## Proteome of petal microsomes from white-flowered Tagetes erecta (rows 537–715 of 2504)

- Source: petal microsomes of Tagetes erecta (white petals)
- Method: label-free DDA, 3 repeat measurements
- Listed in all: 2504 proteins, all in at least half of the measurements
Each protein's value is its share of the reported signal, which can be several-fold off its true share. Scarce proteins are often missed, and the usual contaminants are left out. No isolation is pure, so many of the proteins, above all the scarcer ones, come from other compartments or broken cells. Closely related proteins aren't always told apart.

| Rank | Gene | Description | Amount (%) |
| --- | --- | --- | --- |
| 537 | LOC110886746 | calnexin homolog | 0.04 |
| 538 | LOC110923073 | sodium/calcium exchanger NCL-like | 0.04 |
| 539 | LOC110916687 | coatomer subunit gamma-2 | 0.04 |
| 540 | LOC110899054 | photosystem I reaction center subunit IV A, chloroplastic-like | 0.04 |
| 541 | LOC110938022 | universal stress protein PHOS32-like | 0.04 |
| 542 | LOC110915374 | protein phosphatase 2C and cyclic nucleotide-binding/kinase domain-containing protein isoform X1 | 0.039 |
| 543 | LOC110918774 | 60S ribosomal protein L9-1-like | 0.039 |
| 544 | LOC110865536 | calcium-transporting ATPase 4, plasma membrane-type-like | 0.039 |
| 545 | LOC110864934 | 60S ribosomal protein L13a-4-like | 0.039 |
| 546 | LOC110904277 | cell division cycle protein 48 homolog | 0.039 |
| 547 | LOC110942373 | 14-3-3 protein 2 | 0.039 |
| 548 | LOC110909141 | NADP-dependent malic enzyme, chloroplastic-like | 0.039 |
| 549 | LOC110899035 | UDP-arabinopyranose mutase 1-like | 0.039 |
| 550 | LOC110903903 | probable mitochondrial saccharopine dehydrogenase-like oxidoreductase At5g39410 | 0.039 |
| 551 | LOC110899341 | pectin acetylesterase 8-like | 0.039 |
| 552 | LOC110912313 | fructose-bisphosphate aldolase, cytoplasmic isozyme 1 | 0.039 |
| 553 | LOC110872393 | acetolactate synthase small subunit 2, chloroplastic-like isoform X1 | 0.039 |
| 554 | LOC110885815 | tripeptidyl-peptidase 2 | 0.038 |
| 555 | LOC110886891 | dolichyl-diphosphooligosaccharide--protein glycosyltransferase subunit STT3A | 0.038 |
| 556 | LOC110891265 | isocitrate dehydrogenase | 0.038 |
| 557 | LOC110878054 | dihydrolipoyl dehydrogenase, mitochondrial-like | 0.038 |
| 558 | LOC110885511 | LIMR family protein At3g08930 | 0.037 |
| 559 | LOC110899548 | mitochondrial adenine nucleotide transporter ADNT1-like | 0.037 |
| 560 | LOC110880220 | WD-40 repeat-containing protein MSI4-like | 0.037 |
| 561 | LOC110872571 | UDP-glucuronic acid decarboxylase 3-like | 0.037 |
| 562 | LOC110885243 | long chain acyl-CoA synthetase 6, peroxisomal-like | 0.037 |
| 563 | LOC110938029 | secretory carrier-associated membrane protein 2-like | 0.037 |
| 564 | LOC110919670 | probable methyltransferase PMT24 | 0.037 |
| 565 | LOC110918193 | glutamine--tRNA ligase-like | 0.037 |
| 566 | LOC110927155 | enoyl-[acyl-carrier-protein] reductase | 0.037 |
| 567 | LOC110920292 | 6-phosphogluconate dehydrogenase, decarboxylating 2, chloroplastic isoform X1 | 0.037 |
| 568 | LOC110908968 | 14-3-3-like protein | 0.037 |
| 569 | LOC110940472 | glucan endo-1,3-beta-glucosidase 6-like | 0.037 |
| 570 | LOC110920845 | cytochrome P450 86A22-like | 0.037 |
| 571 | LOC110873585 | fasciclin-like arabinogalactan protein 1 | 0.036 |
| 572 | LOC110929561 | uncharacterized protein LOC110929561 | 0.036 |
| 573 | LOC110886069 | coatomer subunit gamma-2-like | 0.036 |
| 574 | LOC110926414 | prohibitin-1, mitochondrial-like | 0.036 |
| 575 | LOC110872855 | hypersensitive-induced response protein 4 | 0.036 |
| 576 | LOC110920593 | ras-related protein RABA1f | 0.036 |
| 577 | LOC110868121 | inositol-3-phosphate synthase | 0.036 |
| 578 | LOC110909265 | NADH dehydrogenase [ubiquinone] iron-sulfur protein 1, mitochondrial-like | 0.036 |
| 579 | LOC110886401 | 26S proteasome regulatory subunit 7 homolog A | 0.036 |
| 580 | LOC110886914 | peroxisomal fatty acid beta-oxidation multifunctional protein AIM1-like | 0.036 |
| 581 | LOC110939888 | probable plastid-lipid-associated protein 13, chloroplastic | 0.036 |
| 582 | LOC110915682 | glutamine synthetase nodule isozyme-like | 0.036 |
| 583 | LOC110937337 | stomatin-like protein 2, mitochondrial | 0.036 |
| 584 | LOC110890516 | 26S proteasome regulatory subunit 6A homolog A | 0.036 |
| 585 | LOC110890068 | ER membrane protein complex subunit 8/9 homolog | 0.036 |
| 586 | psaC | Photosystem I iron-sulfur center | 0.036 |
| 587 | LOC110877624 | calreticulin isoform X1 | 0.036 |
| 588 | LOC110884411 | protoporphyrinogen oxidase 1, chloroplastic | 0.036 |
| 589 | LOC110884260 | stress-related protein-like | 0.036 |
| 590 | LOC110911573 | L-ascorbate peroxidase 3-like | 0.035 |
| 591 | LOC110924990 | glucose-6-phosphate 1-dehydrogenase, chloroplastic-like | 0.035 |
| 592 | LOC110936374 | long chain acyl-CoA synthetase 1-like | 0.035 |
| 593 | LOC110878879 | succinate dehydrogenase [ubiquinone] flavoprotein subunit 1, mitochondrial-like | 0.035 |
| 594 | LOC110921707 | glyceraldehyde-3-phosphate dehydrogenase, cytosolic-like | 0.035 |
| 595 | LOC110897314 | delta(12)-fatty-acid desaturase-like | 0.035 |
| 596 | LOC110872314 | protein ACTIVITY OF BC1 COMPLEX KINASE 3, chloroplastic | 0.035 |
| 597 | LOC110927144 | linoleate 13S-lipoxygenase 2-1, chloroplastic-like | 0.035 |
| 598 | LOC110887011 | sucrose synthase | 0.035 |
| 599 | LOC110921052 | DExH-box ATP-dependent RNA helicase DExH12-like | 0.035 |
| 600 | LOC110940899 | protein ILITYHIA | 0.035 |
| 601 | LOC110868276 | acetolactate synthase small subunit 1, chloroplastic-like isoform X2 | 0.035 |
| 602 | LOC110873556 | NAD-dependent malic enzyme 62 kDa isoform, mitochondrial | 0.035 |
| 603 | LOC110930055 | proteasome subunit beta type-6 | 0.035 |
| 604 | LOC110910122 | translocase of chloroplast 159, chloroplastic-like isoform X1 | 0.034 |
| 605 | LOC110942469 | peroxidase 12-like | 0.034 |
| 606 | LOC110879901 | 60S ribosomal protein L17-2-like | 0.034 |
| 607 | LOC110937380 | eukaryotic translation initiation factor 1A-like | 0.034 |
| 608 | LOC110877507 | 60S ribosomal protein L44-like | 0.034 |
| 609 | LOC110865994 | protein RETICULATA-RELATED 1, chloroplastic-like | 0.034 |
| 610 | LOC110912940 | membrane steroid-binding protein 2-like | 0.034 |
| 611 | LOC110895173 | mitochondrial outer membrane protein porin 2-like | 0.034 |
| 612 | LOC110878828 | linoleate 13S-lipoxygenase 2-1, chloroplastic-like | 0.034 |
| 613 | LOC110941741 | 60S ribosomal protein L27a-3 | 0.034 |
| 614 | LOC110873832 | chlorophyll a-b binding protein P4, chloroplastic | 0.034 |
| 615 | LOC110911886 | glutamine synthetase nodule isozyme | 0.034 |
| 616 | LOC110890359 | endoplasmic reticulum-Golgi intermediate compartment protein 3-like | 0.034 |
| 617 | LOC110878694 | ruBisCO large subunit-binding protein subunit alpha | 0.034 |
| 618 | LOC110898636 | DNA damage-repair/toleration protein DRT100-like | 0.034 |
| 619 | LOC110864906 | oxygen-evolving enhancer protein 2, chloroplastic | 0.034 |
| 620 | LOC110938092 | long chain acyl-CoA synthetase 8 | 0.034 |
| 621 | LOC110895882 | 15.7 kDa heat shock protein, peroxisomal | 0.033 |
| 622 | LOC110909257 | 8-hydroxygeraniol dehydrogenase-like | 0.033 |
| 623 | LOC110898235 | 5-methyltetrahydropteroyltriglutamate--homocysteine methyltransferase-like | 0.033 |
| 624 | LOC110875792 | uncharacterized protein LOC110875792 | 0.033 |
| 625 | LOC110893857 | NADH-cytochrome b5 reductase-like protein | 0.033 |
| 626 | LOC110911221 | secoisolariciresinol dehydrogenase-like isoform X1 | 0.033 |
| 627 | LOC110940085 | alpha-glucan phosphorylase, H isozyme | 0.033 |
| 628 | LOC110936786 | succinate--CoA ligase | 0.033 |
| 629 | LOC110898865 | histone H3-like centromeric protein CNA1 | 0.033 |
| 630 | LOC110911026 | mitochondrial outer membrane protein porin 2-like | 0.033 |
| 631 | LOC110864522 | 60S ribosomal protein L37a | 0.033 |
| 632 | LOC110929848 | phenylalanine--tRNA ligase beta subunit, cytoplasmic-like | 0.033 |
| 633 | LOC110898747 | annexin D5-like isoform X2 | 0.033 |
| 634 | LOC110865001 | dolichyl-diphosphooligosaccharide--protein glycosyltransferase subunit DAD1-like | 0.033 |
| 635 | LOC110872048 | uncharacterized protein LOC110872048 | 0.032 |
| 636 | LOC110868918 | 60S ribosomal protein L35a-1-like | 0.032 |
| 637 | LOC110889874 | thylakoid ADP,ATP carrier protein, chloroplastic-like | 0.032 |
| 638 | LOC110908960 | chalcone synthase-like | 0.032 |
| 639 | LOC110940979 | ATP-citrate synthase beta chain protein 2 | 0.032 |
| 640 | LOC110920622 | coiled-coil domain-containing protein 18-like | 0.032 |
| 641 | LOC110915765 | elongation factor TuA, chloroplastic-like | 0.032 |
| 642 | LOC110899389 | ABC transporter C family member 14-like | 0.032 |
| 643 | LOC110865264 | calcium-transporting ATPase 1, endoplasmic reticulum-type-like | 0.032 |
| 644 | LOC110911814 | mitochondrial pyruvate carrier 1-like | 0.032 |
| 645 | LOC110912858 | vesicle-fusing ATPase-like | 0.032 |
| 646 | LOC110864308 | elongation factor 1-beta 2-like | 0.032 |
| 647 | LOC110922932 | probable methyltransferase PMT21 | 0.032 |
| 648 | LOC110942112 | glycerophosphodiester phosphodiesterase GDPDL3 | 0.032 |
| 649 | LOC110893955 | transmembrane 9 superfamily member 8-like | 0.032 |
| 650 | LOC110911565 | uncharacterized protein LOC110911565 | 0.032 |
| 651 | LOC110923630 | threonine--tRNA ligase, mitochondrial 1-like | 0.031 |
| 652 | LOC110940257 | dehydrogenase/reductase SDR family member 12 isoform X1 | 0.031 |
| 653 | LOC110882513 | biotin carboxylase 2, chloroplastic-like | 0.031 |
| 654 | LOC110909942 | 60S ribosomal protein L19-3-like | 0.031 |
| 655 | LOC110899663 | vesicle-associated protein 1-1-like | 0.031 |
| 656 | LOC110926092 | probable L-ascorbate peroxidase 4 | 0.031 |
| 657 | LOC110912194 | UPF0603 protein At1g54780, chloroplastic-like | 0.031 |
| 658 | LOC110936617 | peptidyl-prolyl cis-trans isomerase CYP20-1-like | 0.031 |
| 659 | LOC110898513 | uncharacterized protein LOC110898513 | 0.031 |
| 660 | LOC110940144 | LL-diaminopimelate aminotransferase, chloroplastic-like | 0.031 |
| 661 | LOC110866803 | 40S ribosomal protein S20-2 | 0.03 |
| 662 | LOC110930704 | syntaxin-22-like | 0.03 |
| 663 | LOC110918978 | heat shock cognate 70 kDa protein 2-like | 0.03 |
| 664 | LOC110917148 | NADP-dependent malic enzyme-like | 0.03 |
| 665 | LOC110885839 | cytochrome c oxidase subunit 5b-1, mitochondrial-like | 0.03 |
| 666 | LOC110920744 | GEM-like protein 1 | 0.03 |
| 667 | LOC110909316 | malate dehydrogenase, glyoxysomal | 0.03 |
| 668 | LOC110911557 | protein TIC 20-II, chloroplastic | 0.03 |
| 669 | LOC110877079 | 60S ribosomal protein L31-like | 0.03 |
| 670 | LOC110927370 | dihydroxy-acid dehydratase, chloroplastic-like | 0.03 |
| 671 | LOC110942117 | cylicin-2-like isoform X1 | 0.03 |
| 672 | LOC110872106 | serine/threonine-protein phosphatase 2A 65 kDa regulatory subunit A beta isoform | 0.03 |
| 673 | LOC110865379 | 4-alpha-glucanotransferase DPE2 | 0.03 |
| 674 | LOC110899408 | major allergen Pru ar 1-like | 0.03 |
| 675 | LOC110929764 | glucose-6-phosphate/phosphate translocator 1, chloroplastic-like | 0.03 |
| 676 | LOC110873124 | T-complex protein 1 subunit theta | 0.03 |
| 677 | LOC110898995 | heat shock cognate protein 80-like | 0.03 |
| 678 | LOC110865213 | 40S ribosomal protein S27-2-like | 0.03 |
| 679 | LOC110936487 | alcohol dehydrogenase class-3 | 0.029 |
| 680 | LOC110924043 | alpha-1,4-glucan-protein synthase | 0.029 |
| 681 | LOC110940910 | synaptotagmin-2-like | 0.029 |
| 682 | LOC110920509 | protein ECERIFERUM 1 isoform X1 | 0.029 |
| 683 | LOC110865166 | very-long-chain 3-oxoacyl-CoA reductase 1-like | 0.029 |
| 684 | LOC110878846 | cytochrome b-c1 complex subunit 9-like | 0.029 |
| 685 | LOC110894797 | exocyst complex component EXO70A1-like | 0.029 |
| 686 | LOC110917898 | pyrophosphate--fructose 6-phosphate 1-phosphotransferase subunit beta-like | 0.029 |
| 687 | LOC110890832 | nucleoside diphosphate kinase A | 0.029 |
| 688 | LOC110922562 | transmembrane emp24 domain-containing protein p24delta9-like | 0.029 |
| 689 | LOC110909809 | acyltransferase-like protein At1g54570, chloroplastic | 0.029 |
| 690 | LOC110915602 | isocitrate dehydrogenase | 0.029 |
| 691 | LOC110899593 | probable serine/threonine-protein kinase At5g41260 | 0.028 |
| 692 | LOC110930743 | 40S ribosomal protein S3a | 0.028 |
| 693 | LOC110928681 | probable 6-phosphogluconolactonase 4, chloroplastic | 0.028 |
| 694 | LOC110942217 | serine carboxypeptidase-like 42 | 0.028 |
| 695 | LOC110879918 | acetolactate synthase 2, chloroplastic-like | 0.028 |
| 696 | LOC110936584 | uncharacterized protein LOC110936584 | 0.028 |
| 697 | LOC110886254 | eukaryotic translation initiation factor 3 subunit C-like | 0.028 |
| 698 | LOC110937574 | protein CURVATURE THYLAKOID 1A, chloroplastic-like | 0.028 |
| 699 | LOC110878867 | patellin-3-like | 0.028 |
| 700 | LOC110911558 | glycine-rich protein 2-like | 0.028 |
| 701 | LOC110886593 | leucine aminopeptidase 1-like | 0.028 |
| 702 | LOC110930583 | monocopper oxidase-like protein SKU5 | 0.028 |
| 703 | LOC110908863 | non-specific lipid-transfer protein-like | 0.028 |
| 704 | LOC110912266 | serine carboxypeptidase-like 50 | 0.028 |
| 705 | LOC110904502 | beta-hexosaminidase 3 | 0.028 |
| 706 | LOC110926305 | ras-related protein YPT3 | 0.028 |
| 707 | LOC110868570 | aspartokinase 2, chloroplastic-like | 0.028 |
| 708 | LOC110918514 | WEB family protein At3g02930, chloroplastic-like | 0.028 |
| 709 | LOC110872288 | phosphatidylinositol 4-kinase alpha 1-like isoform X1 | 0.028 |
| 710 | LOC110864552 | mitochondrial carnitine/acylcarnitine carrier-like protein | 0.028 |
| 711 | LOC110911969 | vacuolar protein sorting-associated protein 35A-like | 0.028 |
| 712 | LOC110929689 | reactive Intermediate Deaminase A, chloroplastic-like | 0.028 |
| 713 | LOC110926389 | tryptophan--tRNA ligase, cytoplasmic | 0.028 |
| 714 | LOC110936410 | probable methyltransferase PMT24 | 0.028 |
| 715 | LOC110899608 | bifunctional dTDP-4-dehydrorhamnose 3,5-epimerase/dTDP-4-dehydrorhamnose reductase-like | 0.028 |